== act1 – Actin in Schizosaccharomyces pombe [P10989] ==

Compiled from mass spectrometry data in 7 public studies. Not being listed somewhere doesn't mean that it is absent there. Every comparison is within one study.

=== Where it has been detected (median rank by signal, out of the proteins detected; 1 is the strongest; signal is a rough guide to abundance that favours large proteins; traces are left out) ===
cultured cells; rank 28 of 1800 (4 studies, 19 to 30)

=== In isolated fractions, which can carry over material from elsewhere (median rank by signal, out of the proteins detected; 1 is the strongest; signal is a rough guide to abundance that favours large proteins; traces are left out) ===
cultured cells, culture medium; rank 57 of 2800 (1 study)

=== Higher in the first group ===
thiamine (6 h, slp1 repression) vs 0 h — fission yeast p41-nmt1:slp1 cells grown in EMM — 1.6-fold (n=4)
phosphate-free medium for 24 h vs before starvation — Schizosaccharomyces pombe whole-cell lysates — 1.3-fold

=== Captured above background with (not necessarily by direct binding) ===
Hap2-GFP pull-down vs untagged control — anti-GFP pull-downs from fission yeast cells — 4.5-fold (n=3)
Ino80-3HA pull-down vs untagged control — anti-HA pull-downs from fission yeast cells — 10-fold (n=3)